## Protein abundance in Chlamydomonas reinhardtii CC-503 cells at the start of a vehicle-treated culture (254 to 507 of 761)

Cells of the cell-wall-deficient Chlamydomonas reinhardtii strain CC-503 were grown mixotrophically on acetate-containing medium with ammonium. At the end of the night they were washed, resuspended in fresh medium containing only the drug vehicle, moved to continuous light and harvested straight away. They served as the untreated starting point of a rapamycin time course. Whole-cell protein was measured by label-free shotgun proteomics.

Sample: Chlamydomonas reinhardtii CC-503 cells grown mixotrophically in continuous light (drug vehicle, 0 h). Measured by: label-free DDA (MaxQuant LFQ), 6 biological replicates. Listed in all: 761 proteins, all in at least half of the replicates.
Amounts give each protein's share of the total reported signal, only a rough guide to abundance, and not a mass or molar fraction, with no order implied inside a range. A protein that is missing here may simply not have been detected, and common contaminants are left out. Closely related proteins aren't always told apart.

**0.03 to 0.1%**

| gene name | protein |
| --- | --- |
| A8I7N8 | 3-isopropylmalate dehydrogenase |
| A8IQ05 | Succinate--CoA ligase |
| A8IWJ8 | Succinate--CoA ligase |
| A8J8Z1 | Phosphoglucomutase |
| A8JFY9 | Serine glyoxylate aminotransferase |
| AGT1 | Alanine-glyoxylate transaminase |
| ALAD | Delta-aminolevulinic acid dehydratase |
| ASA7 | Mitochondrial F1F0 ATP synthase associated 19.5 kDa protein |
| AST3 | Aspartate aminotransferase |
| ATP3 | F1F0 ATP synthase gamma subunit |
| ATP5 | Mitochondrial ATP synthase subunit 5, OSCP subunit |
| ATPF2 | ATP synthase subunit b', chloroplastic |
| ATPvA1 | Vacuolar ATP synthase, subunit A |
| ATPvB | Vacuolar ATP synthase subunit B |
| BCC1 | Acetyl-coa biotin carboxyl carrier |
| CAG2 | Gamma carbonic anhydrase |
| CAH3 | Carbonic anhydrase 3 |
| CGL30 | PsbP C-terminal domain-containing protein |
| CHLREDRAFT_101528 | 6-phosphogluconolactonase-like protein |
| CHLREDRAFT_101671 | Malonyl-CoA:acyl-carrier-protein transacylase |
| CHLREDRAFT_104082 | Predicted protein |
| CHLREDRAFT_105806 | RNA binding protein |
| CHLREDRAFT_115715 | Predicted protein |
| CHLREDRAFT_116979 | Aminoimidazolecarboximide ribonucleotide transformylase |
| CHLREDRAFT_117550 | Predicted protein |
| CHLREDRAFT_119597 | Predicted protein |
| CHLREDRAFT_121371 | Translational inhibitor protein |
| CHLREDRAFT_121469 | N-acetylglutamate synthase |
| CHLREDRAFT_126059 | Small ribosomal subunit protein uS2 |
| CHLREDRAFT_131102 | Predicted protein |
| CHLREDRAFT_135609 | Aldehyde dehydrogenase |
| CHLREDRAFT_136279 | Predicted protein |
| CHLREDRAFT_138215 | EF-hand domain-containing protein |
| CHLREDRAFT_139747 | Thioredoxin domain-containing protein |
| CHLREDRAFT_145770 | Elongation factor EF-3 |
| CHLREDRAFT_149734 | C2H2-type domain-containing protein |
| CHLREDRAFT_178671 | Predicted protein |
| CHLREDRAFT_181880 | Nuclear ribonucleoprotein |
| CHLREDRAFT_184945 | Acetyl-CoA carboxylase |
| CHLREDRAFT_186231 | Predicted protein |
| CHLREDRAFT_186476 | Predicted protein |
| CHLREDRAFT_187654 | Uncharacterized protein |
| CHLREDRAFT_188942 | Eukaryotic initiation factor 4A-like protein |
| CHLREDRAFT_189615 | Uncharacterized protein |
| CHLREDRAFT_190281 | Cupin 2 conserved barrel domain-containing protein |
| CHLREDRAFT_192935 | Predicted protein |
| CHLREDRAFT_193119 | Predicted thylakoid lumen protein |
| CHLREDRAFT_194008 | Predicted protein |
| CHLREDRAFT_194241 | Uncharacterized protein |
| CHLREDRAFT_194856 | 5,10-methylenetetrahydrofolate dehydrogenase |
| CHLREDRAFT_196726 | Phosphoribosylaminoimidazole carboxylase, eukaryotic-type |
| CHLREDRAFT_205631 | UspA domain-containing protein |
| CHLREDRAFT_54374 | Phosphoribosylformylglycinamidine cyclo-ligase |
| CHLRE_10g456050v5 | NAD(P)H dehydrogenase (quinone) |
| CLPB3 | ClpB chaperone, Hsp100 family |
| CLPP4 | ATP-dependent Clp protease proteolytic subunit |
| CLPP5 | ATP-dependent Clp protease proteolytic subunit |
| cox2b | Cytochrome c oxidase subunit II |
| CPLD31 | TPM domain-containing protein |
| CPLD45 | Uncharacterized protein |
| CPN60B1 | Chaperonin 60B1 |
| Cpx1 | Coproporphyrinogen III oxidase |
| CRB1 | C1, subunit of the circadian RNA-binding protein CHLAMY 1 |
| CYC | Mitochondrial cytochrome c |
| DAE1 | Diaminopimelate epimerase |
| DLD2 | Dihydrolipoamide dehydrogenase |
| DPA1 | LL-diaminopimelate aminotransferase |
| EIF3G | Eukaryotic translation initiation factor |
| EIF4E | Eukaryotic initiation factor |
| EIF4G | Eukaryotic initiation factor |
| FAP | Fatty acid photodecarboxylase, chloroplastic |
| FAP113 | Flagellar associated protein |
| Fer1 | Ferritin |
| FKB15-4 | Peptidylprolyl isomerase |
| FKB19 | Peptidylprolyl isomerase |
| FMG1-2 | Flagella membrane glycoprotein |
| GAD1 | UDP-D-glucuronic acid decarboxylase |
| Gclp1 | Gamma carbonic anhydrase |
| GLB1 | Nitrogen regulatory protein PII |
| GRX6 | Glutaredoxin, CGFS type |
| GYD1 | Glycolate dehydrogenase |
| HFO25 | Histone H4 |
| HLA8 | High light-induced nuclease |
| HSK1 | Homoserine kinase |
| IDA5 | Actin |
| IPY3 | Soluble inorganic pyrophosphatase |
| LEU2 | Isopropylmalate synthase |
| LHCA3 | Chlorophyll a-b binding protein, chloroplastic |
| MGE1 | GrpE protein homolog |
| MSRA4 | Peptidylprolyl isomerase |
| MTT1 | Mitochondrial transcription termination factor |
| NHP2 | Nucleolar protein, small subunit of H/ACA snoRNPs |
| NUO5 | NADH:ubiquinone oxidoreductase 24 kD subunit |
| NUOB13 | Mitochondrial NADH:ubiquinone oxidoreductase 18 kDa subunit |
| NUOS4 | NADH:ubiquinone oxidoreductase 18 kD-like subunit |
| OASTL4 | Cysteine synthase |
| PDI3 | Protein disulfide isomerase |
| PHC15 | Cell wall protein pherophorin-C15 |
| PHOT | Phototropin |
| POA5 | Proteasome subunit alpha type |
| PRPL10 | Plastid ribosomal protein L10 |
| PRPL11 | Plastid ribosomal protein L11 |
| PRPL17 | Plastid ribosomal protein L17 |
| PRPL19 | Plastid ribosomal protein L19 |
| PRPL21 | Plastid ribosomal protein L21 |
| PRPL27 | Plastid ribosomal protein L27 |
| PRPL31 | 50S ribosomal protein L31 |
| PRPL32 | Plastid ribosomal protein L32 |
| PRPL7/L12 | Plastid ribosomal protein L7/L12 |
| PRPS10 | Plastid ribosomal protein S10 |
| PRPS13 | Plastid ribosomal protein S13 |
| PRPS15 | 30S ribosomal protein S15 |
| PRPS6 | Plastid ribosomal protein S6 |
| PRX4 | Peroxiredoxin type II |
| PRX5 | Peroxiredoxin, type II |
| PSAG | Photosystem I reaction center subunit V |
| PSAL | Photosystem I reaction center subunit XI |
| psbA | Photosystem II protein D1 |
| psbD | Photosystem II D2 protein |
| PSBP6 | Lumen targeted protein |
| PYK1 | Pyruvate kinase |
| QCR1 | Ubiquinol:cytochrome c oxidoreductase 50 kDa core 1 subunit |
| QCR7 | Cytochrome b-c1 complex subunit 7 |
| RAN1 | GTP-binding nuclear protein |
| Rap38 | 38 kDa ribosome-associated protein |
| RPL11 | Ribosomal protein L11 |
| RPL17 | Ribosomal protein L17 |
| RPL21 | Ribosomal protein L21 |
| RPL27a | Ribosomal protein L27a |
| RPL31 | Ribosomal protein L31 |
| RPL4 | Ribosomal protein L4 |
| RPL6 | Ribosomal protein L6 |
| RPL8 | Ribosomal protein L8 |
| RPS15 | Ribosomal protein S15 |
| RPS23 | Ribosomal protein S23 |
| RPS27-A | 40S ribosomal protein S27 |
| RPS27a | Ribosomal protein S27a |
| RPS3 | Ribosomal protein S3 |
| RPS4 | 40S ribosomal protein S4 |
| RPS5 | Ribosomal protein S5 |
| S1 | Plastid ribosomal protein S1 |
| SHKH1 | Chorismate synthase |
| SKP1 | E3 ubiquitin ligase |
| TEF10a | Uncharacterized protein |
| TEF4 | Rhodanese-like protein |
| THS1 | Threonine synthase |
| TIC40 | Translocon component Tic40-related protein |
| UBQ2 | Bi-ubiquitin |
| UGD2 | UDP-glucose 6-dehydrogenase |
| UROD1 | Uroporphyrinogen decarboxylase |
| ZYS3-2 | Zygote-specific protein |

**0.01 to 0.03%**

| symbol | protein |
| --- | --- |
| ADK4 | Adenylate kinase 4 |
| ALSS1 | Acetolactate synthase, small subunit |
| ANT1 | Adenine nucleotide translocator |
| APK1 | Adenylyl-sulfate kinase |
| ASP1 | Pepsin-type aspartyl protease |
| ATO1 | Acetyl-CoA acyltransferase |
| ATS1 | ATP-sulfurylase |
| CAT1 | Catalase |
| CCT3 | T-complex protein 1 subunit gamma |
| CCT8 | T-complex protein, theta subunit |
| CDPK1 | Calcium-dependent protein kinase 1 |
| CGL43 | RNA binding protein |
| CHLREDRAFT_103086 | RAN binding protein, RANBP1 |
| CHLREDRAFT_106339 | Predicted protein |
| CHLREDRAFT_111269 | Predicted protein |
| CHLREDRAFT_113074 | Uncharacterized protein |
| CHLREDRAFT_113438 | Predicted protein |
| CHLREDRAFT_119900 | Predicted protein |
| CHLREDRAFT_123507 | Carboxypeptidase |
| CHLREDRAFT_127560 | 10-formyltetrahydrofolate synthetase |
| CHLREDRAFT_131059 | AIR synthase-related protein |
| CHLREDRAFT_133238 | Acetyl-coa carboxylase beta-carboxyltransferase subunit of plastidic multimeric ACCase |
| CHLREDRAFT_134305 | NADH oxidase |
| CHLREDRAFT_139865 | 3-oxoacyl-[acyl-carrier-protein] reductase |
| CHLREDRAFT_154979 | Predicted protein |
| CHLREDRAFT_158367 | Predicted protein |
| CHLREDRAFT_161874 | Predicted protein |
| CHLREDRAFT_168365 | Obg-like ATPase 1 |
| CHLREDRAFT_168484 | Small ribosomal subunit protein eS1 |
| CHLREDRAFT_172967 | Pyrroline-5-carboxylate reductase catalytic N-terminal domain-containing protein |
| CHLREDRAFT_176621 | Predicted protein |
| CHLREDRAFT_176894 | Uncharacterized protein |
| CHLREDRAFT_182345 | Predicted protein |
| CHLREDRAFT_184617 | Uncharacterized protein |
| CHLREDRAFT_184895 | CBS domain-containing protein |
| CHLREDRAFT_186232 | Predicted protein |
| CHLREDRAFT_187422 | Uncharacterized protein |
| CHLREDRAFT_187652 | Pherophorin domain-containing protein |
| CHLREDRAFT_190440 | Ferredoxin-thioredoxin reductase, catalytic chain |
| CHLREDRAFT_191409 | SAP domain-containing protein |
| CHLREDRAFT_193364 | FAD-binding domain-containing protein |
| CHLREDRAFT_194611 | Golgi apparatus protein 1 |
| CHLREDRAFT_205510 | EF-Hand domain-containing thioredoxin |
| CHLREDRAFT_80907 | Predicted protein |
| CHLREDRAFT_82920 | Predicted protein |
| CHLREDRAFT_93396 | Predicted protein |
| COPD1 | Coatomer subunit delta |
| CPLD30 | Uncharacterized protein |
| CRB3 | RNA-binding protein C3, CELF family |
| CRT2 | Calreticulin 2, calcium-binding protein |
| CYN37 | Peptidyl-prolyl cis-trans isomerase, cyclophilin-type |
| DLA1 | Acetyltransferase component of pyruvate dehydrogenase complex |
| DPS1 | 4-hydroxy-tetrahydrodipicolinate synthase |
| EFG3 | Elongation factor-like protein |
| EIF3I | Eukaryotic translation initiation factor 3 subunit I |
| EIF3X | Hypothetical translation initiation factor |
| FAK2 | Flagellar adenylate kinase |
| FAP25 | Flagellar associated protein |
| FAP278 | Flagellar associated protein, adenosine kinase-like protein |
| FAP35 | Flagellar associated protein |
| FAS7 | Fasciclin-like protein |
| FBA1 | Fructose-bisphosphate aldolase |
| FKB15-1 | Peptidylprolyl isomerase |
| FKB16-8 | Peptidylprolyl isomerase |
| FKB20-2 | Peptidylprolyl isomerase |
| GRX1 | Glutaredoxin, CPYC type |
| GSF1 | Ferredoxin-dependent glutamate synthase |
| GUN4 | Tetrapyrrole-binding protein |
| HOP1 | HSP70-HSP90 organizing protein |
| HSP70E | Heat shock protein 70E |
| HTR14 | Histone H3 |
| LHCA7 | Chlorophyll a-b binding protein, chloroplastic |
| LHCA9 | Chlorophyll a-b binding protein, chloroplastic |
| MDH3 | Malate dehydrogenase |
| MOT6 | Predicted protein |
| NUO8 | NADH:ubiquinone oxidoreductase subunit 8 |
| NUOP5 | Mitochondrial NADH:ubiquinone oxidoreductase 16 kDa subunit |
| NUOS6 | NADH:ubiquinone oxidoreductase 13 kD-like subunit |
| Pgp1 | Phosphoglycolate phosphatase |
| PLAP10 | Plastid lipid associated protein |
| PLSB1 | Glycerol-3-phosphate acyltransferase, chloroplastic |
| PRPL33 | Plastid ribosomal protein L33 |
| PRPS5 | Plastid ribosomal protein S5 |
| PRX3 | Peroxiredoxin type II |
| PSB28 | Photosystem II reaction center Psb28 protein |
| PSBR | 10 kDa photosystem II polypeptide |
| RPL10 | Ribosomal protein L10 |
| RPL32 | Ribosomal protein L32 |
| RPL37 | Ribosomal protein L37 |
| RPS13 | Ribosomal protein S13 |
| RPS2 | Ribosomal protein S2 |
| RSZ22 | SR protein factor |
| SHMT3 | Serine hydroxymethyltransferase |
| SMT1 | Methyltransferase |
| SNE1 | Sugar nucleotide epimerase |
| SUFD | Iron-sulfur cluster assembly protein |
| TAL2 | Transaldolase |
| TRXH | Thioredoxin |
| TRXo | Thioredoxin o |
| UAP56 | Subunit of exon junction complex |
| UBCX | Ubiquitin-conjugating enzyme E2 |
| UGP1 | UDP-glucose pyrophosphorylase |
| VFL2 | Centrin |